## PSMA4, Proteasome subunit alpha type in Sus scrofa

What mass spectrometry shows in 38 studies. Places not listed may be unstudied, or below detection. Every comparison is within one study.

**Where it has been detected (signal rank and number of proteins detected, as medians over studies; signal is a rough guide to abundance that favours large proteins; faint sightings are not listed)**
• fermented sausage (Sus scrofa with Lactococcus lactis) — #140 of 1900 (1 study)
• pancreatic ductal organoids — #350 of 8300 (1 study)
• lung — #330 of 4600 (1 study)
• jejunum — #200 of 1300 (1 study)
• peripheral blood mononuclear cells — #300 of 2800 (1 study)
• jejunum (Sus scrofa domesticus with Porcine epidemic diarrhea virus) — #200 of 1300 (1 study)
• IPEC-J2 cells (Sus scrofa with Salmonella enterica) — #300 of 2100 (1 study)
• longissimus dorsi muscle — #480 of 5100 (1 study)
• IPEC-J2 cells — #340 of 2000 (1 study)
• lung — #560 of 4200 (2 studies, 450 to 660)
• pituitary gland — #710 of 6400 (1 study)
• pancreas — #720 of 6500 (2 studies, 520 to 920)
• sperm — #390 of 1700 (1 study)
• airway leukocytes — #470 of 2400 (1 study)
• right atrium — #690 of 5200 (1 study)
• left atrium — #700 of 5200 (1 study)
• endometrium — #710 of 5100 (1 study)
• lung upper lobe — #540 of 2900 (1 study)
• cerebral cortex — #680 of 4600 (1 study)
• lung lower lobe — #590 of 3200 (1 study)
• heart left ventricle — #510 of 2400 (2 studies, 340 to 690)
• right ventricle — #750 of 5000 (1 study)
• sperm — #420 of 1500 (2 studies, 310 to 520)
• liver — #660 of 3700 (2 studies, 450 to 870)
• artery — #510 of 2100 (1 study)
• jejunum — #670 of 3500 (1 study)
• left ventricle — #810 of 5000 (1 study)
• kidney — #670 of 3300 (1 study)
• skeletal muscle — #530 of 1900 (2 studies, 500 to 550)
• heart — #470 of 1400 (1 study)
• caudate nucleus — #920 of 5100 (1 study)
• breast — #610 of 2200 (1 study)
• small intestine submucosa — #520 of 1300 (1 study)
• ileum — #930 of 3300 (1 study)
• granulosa cells — #1000 of 3700 (2 studies, 660 to 1300)
• stomach fundus — #900 of 2400 (1 study)
• blood plasma — #610 of 1000 (1 study)
• heart — #950 of 2400 (1 study)
• skeletal muscle — #550 of 780 (1 study)
• duodenum — #1200 of 3500 (1 study)
• anterior pituitary cells — #1700 of 6400 (1 study)
• distal colon — #1400 of 3200 (1 study)
• vocal fold — #1100 of 1600 (1 study)
• cecum — #1700 of 3500 (1 study)
• proximal colon — #2000 of 3500 (1 study)

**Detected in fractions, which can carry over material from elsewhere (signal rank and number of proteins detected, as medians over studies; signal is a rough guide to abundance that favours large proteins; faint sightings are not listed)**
• liver, microsomes — #150 of 1600 (1 study)
• liver, microsomes — #250 of 1800 (1 study)
• liver, cytosol — #310 of 1300 (1 study)
• blood plasma, depleted of abundant proteins — #320 of 1100 (1 study)
• kidney, cytosol — #410 of 1600 (1 study)
• artery, decellularized extracellular matrix — #680 of 2400 (1 study)

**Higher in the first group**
• longissimus dorsi muscle of large-body Lijiang pigs | 6 months vs 0 months old, large-body Lijiang pigs | 2x (n=3)
• longissimus dorsi muscle of small-body Lijiang pigs | 6 months vs 0 months old, small-body Lijiang pigs | 2.1x (n=3)